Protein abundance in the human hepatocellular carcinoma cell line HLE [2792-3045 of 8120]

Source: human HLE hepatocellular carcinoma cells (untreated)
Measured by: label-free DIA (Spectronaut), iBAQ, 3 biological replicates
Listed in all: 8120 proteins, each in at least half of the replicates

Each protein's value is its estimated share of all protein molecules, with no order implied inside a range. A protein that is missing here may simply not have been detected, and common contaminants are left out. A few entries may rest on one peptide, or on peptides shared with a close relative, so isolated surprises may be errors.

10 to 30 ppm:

| gene | description |
| --- | --- |
| ABHD17B | Alpha/beta hydrolase domain-containing protein 17B |
| AGTRAP | Type-1 angiotensin II receptor-associated protein |
| AKAP8L | A-kinase anchor protein 8-like |
| ALG5 | Dolichyl-phosphate beta-glucosyltransferase |
| AP3D1 | AP-3 complex subunit delta-1 |
| APIP | Methylthioribulose-1-phosphate dehydratase |
| APOOL | MICOS complex subunit MIC27 |
| ARHGAP18 | Rho GTPase-activating protein 18 |
| ARL6IP4 | ADP-ribosylation factor-like protein 6-interacting protein 4 |
| ARMC1 | Armadillo repeat-containing protein 1 |
| ARMC10 | Armadillo repeat-containing protein 10 |
| ASAH1 | Acid ceramidase |
| ASF1B | Histone chaperone ASF1B |
| ATAD1 | Outer mitochondrial transmembrane helix translocase |
| ATAD3B | ATPase family AAA domain-containing protein 3B |
| ATXN2 | Ataxin-2 |
| AURKB | Aurora kinase B |
| AXL | Tyrosine-protein kinase receptor UFO |
| BABAM2 | BRISC and BRCA1-A complex member 2 |
| BACC1 | BPTF-associated chromatin complex component 1 |
| BAIAP2 | BAR/IMD domain-containing adapter protein 2 |
| BAIAP2L1 | BAR/IMD domain-containing adapter protein 2-like 1 |
| BAZ1B | Tyrosine-protein kinase BAZ1B |
| BCAR1 | Breast cancer anti-estrogen resistance protein 1 |
| BCAT2 | Branched-chain-amino-acid aminotransferase, mitochondrial |
| BCL2L1 | Bcl-2-like protein 1 |
| BLOC1S3 | Biogenesis of lysosome-related organelles complex 1 subunit 3 |
| BRD3 | Bromodomain-containing protein 3 |
| CBS | Cystathionine beta-synthase |
| CCDC106 | Coiled-coil domain-containing protein 106 |
| CCDC59 | Thyroid transcription factor 1-associated protein 26 |
| CDC20 | Cell division cycle protein 20 homolog |
| CDC42SE2 | CDC42 small effector protein 2 |
| CDIPT | CDP-diacylglycerol--inositol 3-phosphatidyltransferase |
| CDK5 | Cyclin-dependent kinase 5 |
| CDK7 | Cyclin-dependent kinase 7 |
| CEBPZ | CCAAT/enhancer-binding protein zeta |
| CENPP | Centromere protein P |
| CEP131 | Centrosomal protein of 131 kDa |
| CHMP4C | Charged multivesicular body protein 4c |
| CHMP7 | Charged multivesicular body protein 7 |
| CLP1 | Polyribonucleotide 5'-hydroxyl-kinase Clp1 |
| CLPB | Mitochondrial disaggregase |
| CLU | Clusterin |
| CNIH4 | Protein cornichon homolog 4 |
| CNOT2 | CCR4-NOT transcription complex subunit 2 |
| COIL | Coilin |
| COMMD6 | COMM domain-containing protein 6 |
| COMMD9 | COMM domain-containing protein 9 |
| CRLF3 | Cytokine receptor-like factor 3 |
| CRNKL1 | Crooked neck-like protein 1 |
| CSNK1D | Casein kinase I isoform delta |
| CTNNBIP1 | Beta-catenin-interacting protein 1 |
| CTTNBP2NL | CTTNBP2 N-terminal-like protein |
| DAGLB | Diacylglycerol lipase-beta |
| DEGS1 | Sphingolipid delta(4)-desaturase DES1 |
| DHODH | Dihydroorotate dehydrogenase (quinone), mitochondrial |
| DHX8 | ATP-dependent RNA helicase DHX8 |
| DIS3 | Exosome complex exonuclease RRP44 |
| DPYSL4 | Dihydropyrimidinase-related protein 4 |
| EARS2 | Nondiscriminating glutamyl-tRNA synthetase EARS2, mitochondrial |
| ECE1 | Endothelin-converting enzyme 1 |
| EIF4E2 | Eukaryotic translation initiation factor 4E type 2 |
| EIF4G3 | Eukaryotic translation initiation factor 4 gamma 3 |
| ELOF1 | Transcription elongation factor 1 homolog |
| ELP1 | Elongator complex protein 1 |
| EML1 | Echinoderm microtubule-associated protein-like 1 |
| ENO3 | Beta-enolase |
| EPN2 | Epsin-2 |
| ERAL1 | GTPase Era, mitochondrial |
| ERGIC3 | Endoplasmic reticulum-Golgi intermediate compartment protein 3 |
| ERI1 | 3'-5' exoribonuclease 1 |
| ESF1 | ESF1 homolog |
| FAM136A | Protein FAM136A |
| FBLIM1 | Filamin-binding LIM protein 1 |
| FCHO2 | F-BAR domain only protein 2 |
| FKBP14 | Peptidyl-prolyl cis-trans isomerase FKBP14 |
| FLYWCH2 | FLYWCH family member 2 |
| FTH1 | Ferritin heavy chain |
| GABPA | GA-binding protein alpha chain |
| GCA | Grancalcin |
| GID8 | Glucose-induced degradation protein 8 homolog |
| GIGYF2 | GRB10-interacting GYF protein 2 |
| GLYR1 | Cytokine-like nuclear factor N-PAC |
| GMPR2 | GMP reductase 2 |
| GOLPH3 | Golgi phosphoprotein 3 |
| GOPC | Golgi-associated PDZ and coiled-coil motif-containing protein |
| GPATCH4 | G patch domain-containing protein 4 |
| GSKIP | GSK3B-interacting protein |
| GYG1 | Glycogenin-1 |
| HAGH | Hydroxyacylglutathione hydrolase, mitochondrial |
| HEMK2 | Methyltransferase HEMK2 |
| HEXA | Beta-hexosaminidase subunit alpha |
| HIF1AN | Hypoxia-inducible factor 1-alpha inhibitor |
| HIP1 | Huntingtin-interacting protein 1 |
| HMGCS2 | Hydroxymethylglutaryl-CoA synthase, mitochondrial |
| HNRNPLL | Heterogeneous nuclear ribonucleoprotein L-like |
| HOOK3 | Protein Hook homolog 3 |
| IAH1 | Isoamyl acetate-hydrolyzing esterase 1 homolog |
| ILVBL | 2-hydroxyacyl-CoA lyase 2 |
| IRGQ | Immunity-related GTPase family Q protein |
| ISCU | Iron-sulfur cluster assembly enzyme ISCU |
| ISYNA1 | Inositol-3-phosphate synthase 1 |
| IWS1 | Protein IWS1 homolog |
| KIF22 | Kinesin-like protein KIF22 |
| KIN | DNA/RNA-binding protein KIN17 |
| KTI12 | Protein KTI12 homolog |
| LAMTOR3 | Ragulator complex protein LAMTOR3 |
| LENG1 | Leukocyte receptor cluster member 1 |
| LOXL2 | Lysyl oxidase homolog 2 |
| LRWD1 | Leucine-rich repeat and WD repeat-containing protein 1 |
| LUZP1 | Leucine zipper protein 1 |
| MAP2K6 | Dual specificity mitogen-activated protein kinase kinase 6 |
| MDP1 | Magnesium-dependent phosphatase 1 |
| MEAF6 | Chromatin modification-related protein MEAF6 |
| METTL3 | N(6)-adenosine-methyltransferase catalytic subunit METTL3 |
| MFF | Mitochondrial fission factor |
| MGST3 | Glutathione S-transferase 3, mitochondrial |
| MIEN1 | Migration and invasion enhancer 1 |
| MMAB | Corrinoid adenosyltransferase MMAB |
| MPI | Mannose-6-phosphate isomerase |
| MPZL1 | Myelin protein zero-like protein 1 |
| MRGBP | MRG/MORF4L-binding protein |
| MRI1 | Methylthioribose-1-phosphate isomerase |
| MRPL3 | Large ribosomal subunit protein uL3m |
| MRPL57 | Large ribosomal subunit protein mL63 |
| MRPS14 | Small ribosomal subunit protein uS14m |
| MRPS31 | Small ribosomal subunit protein mS31 |
| MSTO1 | Protein misato homolog 1 |
| MT-ND4 | NADH-ubiquinone oxidoreductase chain 4 |
| MTHFS | 5-formyltetrahydrofolate cyclo-ligase |
| MTX1 | Metaxin-1 |
| MTX2 | Metaxin-2 |
| MVB12A | Multivesicular body subunit 12A |
| NAA20 | N-alpha-acetyltransferase 20 |
| NAA25 | N-alpha-acetyltransferase 25, NatB auxiliary subunit |
| NAT14 | Probable N-acetyltransferase 14 |
| NCAPG | Condensin complex subunit 3 |
| NCBP1 | Nuclear cap-binding protein subunit 1 |
| NCSTN | Nicastrin |
| NDC1 | Nucleoporin NDC1 |
| NDUFA11 | NADH dehydrogenase [ubiquinone] 1 alpha subcomplex subunit 11 |
| NDUFB8 | NADH dehydrogenase [ubiquinone] 1 beta subcomplex subunit 8, mitochondrial |
| NECTIN2 | Nectin-2 |
| NEDD4L | E3 ubiquitin-protein ligase NEDD4-like |
| NELFB | Negative elongation factor B |
| NFKBIB | NF-kappa-B inhibitor beta |
| NFYC | Nuclear transcription factor Y subunit gamma |
| NHERF2 | Na(+)/H(+) exchange regulatory cofactor NHE-RF2 |
| NIBAN1 | Protein Niban 1 |
| NOC4L | Nucleolar complex protein 4 homolog |
| NR3C1 | Glucocorticoid receptor |
| NT5C3A | Cytosolic 5'-nucleotidase 3A |
| NUCKS1 | Nuclear ubiquitous casein and cyclin-dependent kinase substrate 1 |
| NUDT4 | Diphosphoinositol polyphosphate phosphohydrolase 2 |
| OCRL | Inositol polyphosphate 5-phosphatase OCRL |
| P4HA2 | Prolyl 4-hydroxylase subunit alpha-2 |
| PAPOLA | Poly(A) polymerase alpha |
| PATL1 | Protein PAT1 homolog 1 |
| PAXBP1 | PAX3- and PAX7-binding protein 1 |
| PCYT2 | Ethanolamine-phosphate cytidylyltransferase |
| PECR | Peroxisomal trans-2-enoyl-CoA reductase |
| PEX14 | Peroxisomal membrane protein PEX14 |
| PFKFB3 | 6-phosphofructo-2-kinase/fructose-2,6-bisphosphatase 3 |
| PHLDA2 | Pleckstrin homology-like domain family A member 2 |
| PIGS | GPI-anchor transamidase component PIGS |
| PLCB3 | 1-phosphatidylinositol 4,5-bisphosphate phosphodiesterase beta-3 |
| PLCG1 | 1-phosphatidylinositol 4,5-bisphosphate phosphodiesterase gamma-1 |
| PLIN2 | Perilipin-2 |
| PMM1 | Phosphomannomutase 1 |
| PNKP | Bifunctional polynucleotide phosphatase/kinase |
| POLR2A | DNA-directed RNA polymerase II subunit RPB1 |
| POLR3G | DNA-directed RNA polymerase III subunit RPC7 |
| PPAN | Suppressor of SWI4 1 homolog |
| PPIL2 | RING-type E3 ubiquitin-protein ligase PPIL2 |
| PPIL4 | Peptidyl-prolyl cis-trans isomerase-like 4 |
| PPM1F | Protein phosphatase 1F |
| PPP3CA | Protein phosphatase 3 catalytic subunit alpha |
| PPP6R3 | Serine/threonine-protein phosphatase 6 regulatory subunit 3 |
| PRKCA | Protein kinase C alpha type |
| PRSS23 | Serine protease 23 |
| PSMB8 | Proteasome subunit beta type-8 |
| PSMD10 | 26S proteasome non-ATPase regulatory subunit 10 |
| PSMG4 | Proteasome assembly chaperone 4 |
| PTP4A1 | Protein tyrosine phosphatase type IVA 1 |
| QRICH1 | Transcriptional regulator QRICH1 |
| RAB23 | Ras-related protein Rab-23 |
| RAB3D | Ras-related protein Rab-3D |
| RABGGTB | Geranylgeranyl transferase type-2 subunit beta |
| RAD18 | E3 ubiquitin-protein ligase RAD18 |
| RAI14 | Ankycorbin |
| RAP2C | Ras-related protein Rap-2c |
| RASSF8 | Ras association domain-containing protein 8 |
| RBM27 | RNA-binding protein 27 |
| RBMS1 | RNA-binding motif, single-stranded-interacting protein 1 |
| RHOB | Rho-related GTP-binding protein RhoB |
| RIOK2 | Serine/threonine-protein kinase RIO2 |
| RIPK2 | Receptor-interacting serine/threonine-protein kinase 2 |
| RMDN1 | Regulator of microtubule dynamics protein 1 |
| RNASEH2B | Ribonuclease H2 subunit B |
| RNF20 | E3 ubiquitin-protein ligase BRE1A |
| RPIA | Ribose-5-phosphate isomerase |
| RPP38 | Ribonuclease P protein subunit p38 |
| RTF2 | Replication termination factor 2 |
| SCARB2 | Lysosome membrane protein 2 |
| SCRIB | Protein scribble homolog |
| SEC24A | Protein transport protein Sec24A |
| SEC24B | Protein transport protein Sec24B |
| SENP3 | Sentrin-specific protease 3 |
| SEPTIN8 | Septin-8 |
| SHC1 | SHC-transforming protein 1 |
| SKIC2 | Superkiller complex protein 2 |
| SLC16A1 | Monocarboxylate transporter 1 |
| SLC38A2 | Sodium-coupled neutral amino acid symporter 2 |
| SLTM | SAFB-like transcription modulator |
| SNCA | Alpha-synuclein |
| SNX15 | Sorting nexin-15 |
| SNX8 | Sorting nexin-8 |
| SOAT1 | Sterol O-acyltransferase 1 |
| SPAG7 | Sperm-associated antigen 7 |
| SPPL2C | Signal peptide peptidase-like 2C |
| SPRYD7 | SPRY domain-containing protein 7 |
| SRRM1 | Serine/arginine repetitive matrix protein 1 |
| STAU2 | Double-stranded RNA-binding protein Staufen homolog 2 |
| STX5 | Syntaxin-5 |
| STX8 | Syntaxin-8 |
| SUPT6H | Transcription elongation factor SPT6 |
| SUPV3L1 | ATP-dependent RNA helicase SUPV3L1, mitochondrial |
| SURF2 | Surfeit locus protein 2 |
| TAB1 | TGF-beta-activated kinase 1 and MAP3K7-binding protein 1 |
| TBL2 | Transducin beta-like protein 2 |
| TBRG4 | FAST kinase domain-containing protein 4 |
| TEX30 | Testis-expressed protein 30 |
| TFB1M | Dimethyladenosine transferase 1, mitochondrial |
| TFB2M | Dimethyladenosine transferase 2, mitochondrial |
| THBS1 | Thrombospondin-1 |
| THY1 | Thy-1 membrane glycoprotein |
| TJP2 | Tight junction protein 2 |
| TMEM106B | Transmembrane protein 106B |
| TMEM165 | Putative divalent cation/proton antiporter TMEM165 |
| TMEM30A | Cell cycle control protein 50A |
| TNC | Tenascin |
| TRAPPC2L | Trafficking protein particle complex subunit 2-like protein |
| TSC22D2 | TSC22 domain family protein 2 |
| UBAP2 | Ubiquitin-associated protein 2 |
| UBR7 | Putative E3 ubiquitin-protein ligase UBR7 |
| UBXN4 | UBX domain-containing protein 4 |
| VPS26B | Vacuolar protein sorting-associated protein 26B |
| WDR44 | WD repeat-containing protein 44 |
| WDR46 | WD repeat-containing protein 46 |
| XPO7 | Exportin-7 |
| YME1L1 | ATP-dependent zinc metalloprotease YME1L1 |
| ZCCHC8 | Zinc finger CCHC domain-containing protein 8 |
| ZNF638 | Zinc finger protein 638 |